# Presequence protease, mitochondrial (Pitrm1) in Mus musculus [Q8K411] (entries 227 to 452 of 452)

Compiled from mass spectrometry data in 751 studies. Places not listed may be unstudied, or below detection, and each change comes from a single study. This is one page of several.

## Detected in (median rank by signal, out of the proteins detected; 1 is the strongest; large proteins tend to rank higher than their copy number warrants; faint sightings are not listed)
- extensor digitorum longus muscle  #1300 of 3400 (2 studies, 840 to 1800)
- brain endothelial cells  #1500 of 4300 (5 studies, 810 to 2200)
- jejunum  #1700 of 5400 (3 studies, 910 to 1800)
- J774A.1 cells  #1800 of 5900 (1 study)
- CT26 cells  #1100 of 2100 (1 study)
- visceral adipose tissue  #1800 of 6300 (2 studies, 1400 to 2300)
- stomach  #2000 of 7700 (3 studies, 1600 to 2200)
- colon absorptive progenitor cells  #950 of 1600 (1 study)
- ventral tegmental area  #1300 of 3200 (1 study)
- paw skin  #2000 of 6900 (2 studies, 1700 to 2300)
- circle of Willis  #1500 of 4000 (1 study)
- liver-recruited macrophages  #1600 of 4600 (1 study)
- lung  #1800 of 5800 (17 studies, middle half 1400 to 2700)
- alveolar macrophages  #1500 of 4000 (1 study)
- muscle stem cells  #1800 of 5900 (2 studies, 1500 to 2200)
- activated T cells  #1100 of 2300 (1 study)
- gastrocnemius muscle  #1500 of 3800 (4 studies, 1200 to 1800)
- primary neurons  #2300 of 9200 (1 study)
- frontal cortex  #1800 of 5400 (2 studies, 1600 to 1900)
- bone marrow-derived dendritic cells  #1300 of 2900 (2 studies, 730 to 1900)
- natural killer cells  #1600 of 4600 (2 studies, 1600 to 1700)
- striatum  #1800 of 5700 (7 studies, 780 to 2900)
- subcutaneous adipose tissue  #1900 of 6200 (2 studies, 1500 to 2400)
- mast cells  #2000 of 6600 (1 study)
- cortex  #1800 of 5400 (2 studies, 1600 to 2000)
- GT1-7 cells  #1500 of 3700 (1 study)
- glomerular endothelial cells  #1600 of 4000 (1 study)
- colon enterocytes  #970 of 1500 (1 study)
- skin  #1300 of 2700 (3 studies, 750 to 1300)
- RAW264.7 cells  #1800 of 5300 (3 studies, 1100 to 2400)
- liver endothelial cells  #1600 of 4100 (1 study)
- C2C12 myoblasts  #1100 of 1700 (1 study)
- lung neutrophils  #1600 of 3800 (1 study)
- cultured microglia  #2200 of 7000 (1 study)
- intestine  #2000 of 6000 (4 studies, 400 to 3800)
- Pfa1 embryonic fibroblasts  #1100 of 1900 (1 study)
- tibialis anterior muscle  #1300 of 2500 (2 studies, 1200 to 1400)
- sciatic nerve  #2200 of 6700 (4 studies, 1100 to 2700)
- small intestine  #2100 of 6000 (2 studies, 1900 to 2200)
- superior mesenteric artery  #1300 of 2400 (1 study)
- microglia  #1900 of 5200 (9 studies, middle half 1200 to 2300)
- subcutaneous white adipose tissue  #2100 of 6100 (3 studies, 1800 to 2200)
- hippocampus  #1800 of 4500 (33 studies, middle half 1300 to 2400)
- γδT17 cells  #2200 of 6100 (1 study)
- kidney cortex  #1200 of 1700 (2 studies, 1100 to 1200)
- pre-B cells  #1500 of 3000 (2 studies, 1300 to 1800)
- olfactory bulb  #1700 of 3600 (3 studies, 1500 to 1900)
- hypothalamus  #2200 of 6200 (6 studies, 1800 to 3100)
- cerebral cortex  #1900 of 4800 (14 studies, middle half 1100 to 2400)
- primary hepatocytes  #2000 of 4900 (2 studies, 1700 to 2200)
- peritoneal macrophages  #2400 of 6800 (1 study)
- nucleus accumbens  #2100 of 5400 (1 study)
- round spermatids  #2300 of 6100 (2 studies, 1300 to 3200)
- spleen T cells  #1700 of 3300 (1 study)
- dorsal root ganglion  #2600 of 7900 (3 studies, 290 to 3000)
- cardiac endothelial cells  #1400 of 2100 (1 study)
- cortico-hippocampal neurons  #1900 of 3800 (1 study)
- Hoxb8-derived neutrophils  #1900 of 3900 (1 study)
- aortic root  #1500 of 2400 (1 study)
- cerebellum  #2300 of 5700 (8 studies, middle half 1800 to 2700)
- spinal cord  #1800 of 3500 (3 studies, 1600 to 2400)
- bone marrow-derived macrophages (Mus musculus with Mycobacterium avium)  #1400 of 2100 (1 study)
- corpus callosum  #2200 of 5100 (2 studies)
- quadriceps muscle  #1800 of 3100 (3 studies, 800 to 2000)
- blood myeloid cells  #2600 of 6000 (1 study)
- neural retina  #2700 of 6200 (2 studies, 2600 to 2800)
- Paneth cells (Mus musculus with Salmonella enterica)  #2300 of 4600 (1 study)
- granulosa cells  #1900 of 3200 (1 study)
- hippocampal neurons  #2900 of 7300 (2 studies, 2300 to 3600)
- bone marrow neutrophils  #2300 of 4200 (1 study)
- Paneth cells  #2400 of 4600 (1 study)
- kidney glomerulus  #3300 of 8800 (1 study)
- forebrain excitatory neurons  #2500 of 4700 (1 study)
- RAW264.7 cells (Mus musculus with Streptococcus suis)  #1900 of 2800 (1 study)
- intestinal crypts  #2400 of 4100 (1 study)
- brainstem  #2200 of 3300 (1 study)
- midbrain  #2800 of 5100 (1 study)
- inhibitory forebrain neurons  #2600 of 3800 (1 study)
- retina  #3700 of 6700 (4 studies, 1600 to 4000)

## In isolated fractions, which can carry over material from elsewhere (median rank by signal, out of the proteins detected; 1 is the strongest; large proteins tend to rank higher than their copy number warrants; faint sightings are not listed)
- embryonic fibroblasts, chromatin gradient fraction 5  #69 of 570 (1 study)
- primary myoblasts, cytoplasm  #190 of 3800 (1 study)
- embryonic fibroblasts, membranes  #190 of 3700 (1 study)
- embryonic fibroblasts, chromatin gradient fraction 4  #140 of 1900 (1 study)
- heart left ventricle, soluble fraction  #250 of 3800 (1 study)
- skeletal muscle, mitochondria  #180 of 1000 (1 study)
- cerebral cortex, synaptoneurosomes  #520 of 8600 (1 study)
- kidney, mitochondria  #230 of 1600 (1 study)
- mesothelial cells, membranes  #490 of 6000 (1 study)
- heart, mitochondria  #210 of 1100 (6 studies, 170 to 380)
- gastrocnemius muscle, soluble fraction  #430 of 4300 (1 study)
- brown adipose tissue, mitochondria  #230 of 1200 (4 studies, 190 to 330)
- M1 myeloid leukemia cells, cell surface  #210 of 990 (1 study)
- liver, mitochondria  #320 of 2000 (5 studies, 190 to 680)
- pancreas, soluble fraction  #480 of 4000 (1 study)
- kidney, extracted fraction  #370 of 2300 (1 study)
- heart, membranes  #570 of 4900 (1 study)
- bone marrow, membranes  #790 of 8500 (1 study)
- kidney tubular epithelial cells, mitochondria  #340 of 1400 (1 study)
- hippocampus, synaptosomes  #670 of 4800 (3 studies, 590 to 1400)
- hepatic stellate cells, membranes  #600 of 3900 (1 study)
- brain endothelial cells, extracellular vesicles  #710 of 4900 (1 study)
- primary hepatocytes, insoluble fraction  #490 of 2200 (1 study)
- brain, mitochondria  #560 of 2700 (2 studies, 420 to 690)
- skeletal muscle, cytosol  #410 of 1500 (1 study)
- brown adipocytes, mitochondria  #660 of 3200 (1 study)
- brain, membranes  #770 of 4300 (2 studies, 600 to 940)
- hippocampus, autophagic vesicles  #510 of 1800 (1 study)
- embryonic stem cells, nuclear extract  #680 of 3200 (2 studies, 620 to 750)
- liver, cytoplasm  #980 of 6600 (1 study)
- embryonic stem cells, cytosol  #690 of 3300 (1 study)
- iKras PDAC cells, OOPS organic phase  #640 of 2800 (1 study)
- cerebral cortex, synaptosomes  #1000 of 6400 (2 studies, 520 to 1500)
- C2C12 cells, cytoplasm  #1100 of 6900 (1 study)
- T-cell blasts, exosomes  #710 of 3100 (1 study)
- small intestinal epithelial cells, membranes  #1100 of 6400 (1 study)
- stem cells, chromatin  #930 of 4600 (1 study)
- mesothelial cells, cytosol  #730 of 2600 (1 study)
- intestinal organoids, mitochondria  #810 of 2700 (1 study)
- embryonic stem cells, nucleus  #1000 of 4200 (1 study)
- kidney, nuclear extract  #1700 of 7200 (1 study)
- striatum, synaptosomes  #1900 of 7800 (1 study)
- liver, nuclear extract  #1800 of 6500 (1 study)

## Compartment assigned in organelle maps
- mitochondrion  cortical neurons, kidney, liver, tibialis anterior muscle, E14TG2a cells, RAW264.7 cells

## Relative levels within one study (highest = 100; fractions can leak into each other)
- liver mitochondria 100, heart mitochondria 55, brown adipose tissue mitochondria 42, kidney mitochondria 41
- kidney 100, liver 76, brain 56
- kidney 100, thymus 25, lung 25, spleen 18
- BV-2 cells 100, cultured microglia 42, microglia 22
- kidney 100, liver 79, brain 52
- heart 100, gonadal adipose tissue 76, spleen 75, bone marrow 75, down to lung 25
- paw skin 100, dorsal spinal cord 74, sciatic nerve 64, dorsal root ganglion 48
- posterior presomitic mesoderm 100, anterior presomitic mesoderm 61, somites 42
- fractions of 4T1 cells: motile vesicles 100, blebbisomes 48, 2800 g pellet 32, large extracellular vesicles 7, down to small extracellular vesicles 1

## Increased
- trametinib plus nintedanib (7 days) vs untreated — secreted proteins in concentrated culture supernatant of mouse 9091 pancreatic cancer cells — 2.6× (n=3)
- LPS + IL-4 stimulation vs naive — primary B cells from mouse lymph nodes, activated in culture — 1.9× (n=3)
- activated vs naive — primary B cells from mouse lymph nodes — 1.8× (n=3)
- LPS and IL-4 (24 h) vs naive — CD19+ B cells sorted from lymph nodes of adult C57BL/6 mice — 2× (n=3)
- TLR9 ligand added vs none, in wild-type B cells stimulated with anti-IgM and anti-CD40 — splenic CD23+ B cells from mice, purified and stimulated in vitro — 1.5× (n=4)
- TLR9 ligand added vs none, in Rock1 knockout B cells stimulated with anti-IgM and anti-CD40 — splenic CD23+ B cells from mice, purified and stimulated in vitro — 1.6× (n=4)
- anti-CD40 + IL-4 (40 h) vs naive — B cells purified from lymph nodes of adult C57BL/6 mice — 2× (n=3)
- anti-IgM (40 h) vs naive — B cells purified from lymph nodes of adult C57BL/6 mice — 2.3× (n=3)
- anti-IgM + anti-CD40 (40 h) vs naive — B cells purified from lymph nodes of adult C57BL/6 mice — 2.7× (n=3)
- anti-IgM + anti-CD40 + IL-4 (40 h) vs naive — B cells purified from lymph nodes of adult C57BL/6 mice — 2.6× (n=3)
- anti-IgM + IL-4 (40 h) vs naive — B cells purified from lymph nodes of adult C57BL/6 mice — 2.3× (n=3)
- CD3/CD28 activation for 48 h vs non-stimulated, empty vector — primary CD4+ T cells from mice transduced with an empty vector — 1.7× (n=4)
- CD3/CD28 stimulation for 48 h vs not stimulated, Foxk1 knockout — CD8+ T cells from wild-type mice — 1.8× (n=4)
- CYLD-deficient vs wild-type, day 3 of reprogramming — mouse embryonic fibroblasts and early iPSC colonies during reprogramming with Yamanaka factors — 1.9× (n=3)
- CYLD-deficient vs wild-type, day 4 of reprogramming — mouse embryonic fibroblasts and early iPSC colonies during reprogramming with Yamanaka factors — 1.6× (n=3)
- CHIR99021 only (PD0325901 withdrawn) for 3 days vs 2iL — mouse E14Tg2a embryonic stem cells — 1.6× (n=3)
- COX10 knockout vs wild type — gastrocnemius muscle of adult male mice — 1.8× (n=3)
- 120 h vs 0 h — mouse embryonic stem cell-derived gastruloids — 1.8× (n=3)
- Ssbp1 knockout vs control — ultrapure mitochondria isolated from hearts of 17-week-old mice — 1.4× (n=5)
- heterozygous Chchd10 mutant knock-in vs wild type — heart tissue of mice — 1.4× (n=4)
- hypoxia (10% O2) 48 h vs normoxia — mouse HL-1 cardiomyocyte cells — 2.3× (n=3)
- Foxn1 overexpression vs GFP control, both in hypoxia — cultured mouse keratinocytes co-cultured with dermal fibroblasts — 9.1×
- 4 weeks vs 1 week of age — kidney of C57BL/6J mice — 1.5× (n=10)
- hepatocyte-specific HyD-LIR-Venus expression (Alb-Cre) vs HyD-LIR flox/flox control without Cre — livers of 5-week-old HyD-LIR flox/flox mice — 1.8×
- IMT vs vehicle, both on a chow diet — liver tissue of adult male C57BL/6N mice on a chow diet — 1.9× (n=3)
- high-fat diet vs chow diet, both vehicle-treated — liver tissue of adult male C57BL/6N mice on a high-fat diet vs liver tissue of adult male C57BL/6N mice on a chow diet — 1.5× (n=3)
- liver-specific Lonp1 knockout vs wild type — liver of mice — 2.8× (n=3)
- lorlatinib vs DMSO — mouse lung tumor-derived cells expressing Eml4-Alk variant 3 — 1.7× (n=4)
- 24 h activation with anti-CD3/CD28 vs resting, young mice — naive CD4+ T cells purified from spleens of mice — 1.7× (n=3)
- valinomycin with oleic acid vs valinomycin alone — mouse NIH-3T3 fibroblasts — quantified only in Valinomycin + oleic acid (n=3)
- postnatal day 5 vs day 2 — oocytes isolated from mouse ovaries — 2× (n=6)
- beta-cell Vps41 knockout vs floxed control — pancreatic islets of female mice — 1.6× (n=3)
- 24 h 2D culture of primary hepatocytes vs whole liver — primary hepatocytes isolated from liver of adult male C57BL/6NTac mice and 2D-cultured vs liver of adult male C57BL/6NTac mice — 2.3× (n=8)
- Mfn2 knockout vs control, at 8 weeks — YFP-high sorted Purkinje neurons of mice — 2× (n=3)
- human aromatase overexpression (AROM+) vs wild type — testis of 11-month-old male mice — 1.8× (n=3)
- NHWD870 (4 mg/kg, 3 weeks) vs untreated — testis of six-week-old male C57 mice — 1.4× (n=3)

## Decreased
- blastocyst vs full-grown oocyte — blastocysts from C57BL/6J female x PWK/PhJ male mice, cultured in vitro from 8-cell embryos vs full-grown oocytes of C57BL/6J female mice — 1.7× (n=2)
- Compound 27 Elovl1 inhibitor (7 days) vs vehicle — membrane fraction of bone marrow cells from INR leukemic mice co-cultured with bone marrow endothelial cells — 1.7× (n=3)
- sorafenib vs DMSO — C2C12 mouse myotubes — 2× (n=3)
- Usp30 knockout vs wild type, IL-2 maintained — in vitro activated cytotoxic T lymphocytes from mouse, maintained in IL-2 — 2.9× (n=4)
- Usp30 knockout vs wild type, both restimulated with anti-CD3 for 4.5 h — in vitro activated cytotoxic T lymphocytes from mouse, maintained in IL-2 — 3.4× (n=4)
- Usp30 knockout vs wild type, both restimulated with anti-CD3 for 4.5 h plus cycloheximide — in vitro activated cytotoxic T lymphocytes from mouse, maintained in IL-2 — 2.5× (n=4)
- NOD vs B6 strain background — mouse embryonic stem cell lines cultured in 2i medium without feeders — 1.5× (n=9)
- 8 weeks high-fat diet vs 8 weeks regular chow — epididymal visceral white adipose tissue of mice — 4.1× (n=5)
- 4 weeks high-fat diet then 4 weeks chow vs 8 weeks regular chow — epididymal visceral white adipose tissue of mice — 3.3× (n=5)
- day 4 neutrophils vs day 0 progenitors, control cells — neutrophils differentiated from mouse Hoxb8 cells for 4 days vs mouse Hoxb8 cell-derived progenitors, before differentiation — 2× (n=3)
- Pam3CSK4 (100 ng/mL, 6 h) vs untreated — immortalized bone-marrow-derived macrophages from mice — 1.9× (n=3)
- extracellular Kdo2-lipid A (1 ng/mL, 24 h) vs untreated — immortalized bone-marrow-derived macrophages from mice — 1.9× (n=3)
- Pam3CSK4 priming then transfected Kdo2-lipid A vs untreated — immortalized bone-marrow-derived macrophages from mice — 1.9× (n=3)
- Pam3CSK4 priming then transfected lipid IVa vs untreated — immortalized bone-marrow-derived macrophages from mice — 4.7× (n=3)
- monocytic MDSC vs TAM — purified monocytic myeloid-derived suppressor cells differentiated ex vivo from bone marrow of C57BL/6 mice vs ex vivo differentiated bone marrow-derived myeloid cells of C57BL/6 mice cultured in B16F0-MCSF conditioned medium — 4.1× (n=3)
- E15.5 vs E14 — neocortex lysate of CD-1 mice — 1.8× (n=3)
- valinomycin vs vehicle — mouse NIH-3T3 fibroblasts — quantified only in DMSO control (n=3)
- imiquimod with vehicle gel vs vehicle gel only — back skin of adult mice — 1.6× (n=6)
- 4 weeks vs 1 week of age — spleen of C57BL/6J mice — 1.9× (n=10)
- 8 weeks vs 4 weeks of age — spleen of C57BL/6J mice — 1.5× (n=10)

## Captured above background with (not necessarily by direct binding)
- Twinkle-APEX2 vs empty vector — APEX2 proximity-labelling streptavidin pull-downs from mouse C2C12 myoblasts — quantified only in Twinkle-APEX2 (n=3)
- Twinkle-K320E-APEX2 vs empty vector — APEX2 proximity-labelling streptavidin pull-downs from mouse C2C12 myoblasts — quantified only in K320E-APEX2 (n=3)
- BioID2-CLUH vs GFP-BioID2 — streptavidin pull-downs of biotinylated proteins from embryoid bodies derived from mouse E14 embryonic stem cells — quantified only in EB BioID2-CLUH (n=3)
- BioID2-CLUH vs GFP-BioID2 — streptavidin pull-downs of biotinylated proteins from mouse E14 embryonic stem cells — quantified only in ESC BioID2-CLUH (n=3)
- EU-labelled vs no-EU control, 0 h of NANOG degradation — EU-RNA click-chemistry pull-downs from mouse embryonic stem cells — quantified only in EU 0 h (n=3)
- EU-labelled vs no-EU control, 2 h of NANOG degradation — EU-RNA click-chemistry pull-downs from mouse embryonic stem cells — 3.1× (n=3)
- hydroxylamine-treated vs no-hydroxylamine control, untreated cells — acyl-biotin exchange pull-downs from immortalized mouse bone marrow-derived macrophages — 2.4× (n=3)
- BIN1 isoform 1-TurboID vs cytosolic TurboID proximity labeling — streptavidin pull-downs of TurboID-biotinylated proteins from mouse N2a neuroblastoma cells stably expressing TurboID, labelled with 50 µM biotin for 30 min — 2.2× (n=3)
- SSBP1 antibody vs PABPC1 antibody — antibody-guided proximity-labeling pull-downs from mouse RAW264.7 macrophage cells — 3.5× (n=3)

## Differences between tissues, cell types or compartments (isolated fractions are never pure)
- MoVes vs small EVs — extracellular vesicles from mouse 4T1 breast cancer cells — 270× higher (n=3)
- MoVes vs large EVs — extracellular vesicles from mouse 4T1 breast cancer cells — 13× higher (n=3)
- brain capillary fraction vs whole brain lysate — Mus musculus — 2× higher (n=4)
- secretory progenitors and deep crypt secretory cells vs stem cells — Mus musculus — 1.9× lower (n=3)
- dorsal spinal cord vs dorsal root ganglia — Mus musculus — 1.6× higher (n=6)
- heart vs skeletal muscle mitochondria, fed — Mus musculus mitochondria — 1.6× lower (n=5)
- kidney vs liver — Mus musculus mitochondria — 2× lower (n=5)
- kidney vs brain — Mus musculus — 1.8× higher (n=2)
- kidney vs brain — Mus musculus — 1.9× higher (n=2)
- kidney vs liver, ZT7 — Mus musculus nuclear extract — 2.1× higher (n=3)
- kidney vs liver, ZT10 — Mus musculus nuclear extract — 1.6× higher (n=3)
- abscess vs cortex, 10 days post infection — Mus musculus — quantified only in Cortex 10 dpi (n=2)
- liver vs heart — Mus musculus mitochondria — 1.8× higher (n=5)
- liver vs brain — Mus musculus — 1.4× higher (n=2)
- pericentric heterochromatin vs whole nuclei, liver — Mus musculus liver — quantified only in liver nuclei (n=3)
- liver vs brain — Mus musculus — 1.5× higher (n=2)
- lung vs kidney — Mus musculus — 4.2× lower (n=3)
- lung vs liver, ZT7 — Mus musculus nuclear extract — 1.8× higher (n=3)
- lung vs liver, ZT10 — Mus musculus nuclear extract — 2.1× lower (n=3)
- mesangial cells vs endothelial cells — Mus musculus — 1.6× higher (n=5)
- sorted mast cells vs total peritoneal exudate cells — Mus musculus — 1.8× higher (n=6)
- posterior PSM vs anterior PSM — Mus musculus — 1.6× higher (n=3)
- preCFU-E vs preMegE, both wild type — Mus musculus — 1.9× higher (n=3)
- TIS vs parental cell lysate — Mus musculus T-cell blasts — 7.2× lower (n=3)
- exosomes vs parental cell lysate — Mus musculus T-cell blasts — 2.7× higher (n=3)
- TIS vs parental cell lysate — Mus musculus T-cell blasts — 9.6× lower (n=3)
- exosomes vs parental cell lysate — Mus musculus T-cell blasts — 5.2× lower (n=3)

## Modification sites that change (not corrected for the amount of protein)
- S964 phosphorylation (Q8K411): 4OHT induction of cRAF-ErT2 (2 h) vs non-induced, both with DMSO — Erk1-knockout, Erk2-null mouse embryonic stem cells expressing analogue-sensitive Erk2 Q103A and inducible cRAF-ErT2 — 3.2× higher (n=3)
- S964 phosphorylation (Q8K411): 1-NM-PP1 vs DMSO pretreatment, both with 4OHT induction — Erk1-knockout, Erk2-null mouse embryonic stem cells expressing analogue-sensitive Erk2 Q103A and inducible cRAF-ErT2 — 2.1× lower (n=3)